Lrrc8d – Volume-regulated anion channel subunit LRRC8D in Rattus norvegicus

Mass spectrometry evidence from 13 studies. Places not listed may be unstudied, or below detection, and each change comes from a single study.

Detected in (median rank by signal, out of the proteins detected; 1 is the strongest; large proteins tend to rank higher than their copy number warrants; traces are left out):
  neurointermediate lobe of pituitary  rank 2000 of 7400 (2 studies, 1600 to 2500)
  lateral septum  rank 1800 of 3800 (1 study)
  kidney tubules  rank 2600 of 5900 (1 study)
  kidney  rank 3200 of 7600 (2 studies)
  frontal cortex  rank 3100 of 6700 (1 study)
  glomerulus  rank 3000 of 6200 (1 study)
  hippocampus  rank 4000 of 8000 (3 studies, 3800 to 5600)
  INS-1E cells  rank 6400 of 10000 (1 study)

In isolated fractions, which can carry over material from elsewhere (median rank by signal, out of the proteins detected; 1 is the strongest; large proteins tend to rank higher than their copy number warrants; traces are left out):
  L6 myoblasts, membranes  rank 1700 of 6200 (1 study)

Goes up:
  angiotumoroids of primary rat breast tumor cells co-cultured with adipose-derived microvascular fragments in low-attachment culture vs spheroids of primary rat breast tumor cells grown in low-attachment culture | angiotumoroid (tumor cells plus microvascular fragments) vs tumor cell spheroid | quantified only in Angiotumoroid (n=4)

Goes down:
  membrane-enriched fraction of rat L6 myoblast cell line differentiated into myotubes | 3 days of differentiation vs undifferentiated myoblasts | 1.8× (n=3)
  membrane-enriched fraction of rat L6 myoblast cell line differentiated into myotubes | 7-day myotubes vs undifferentiated myoblasts | 3× (n=3)

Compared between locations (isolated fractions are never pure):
  Rattus norvegicus INS-1E cells | membrane fraction vs total lysate | 2× higher (n=3)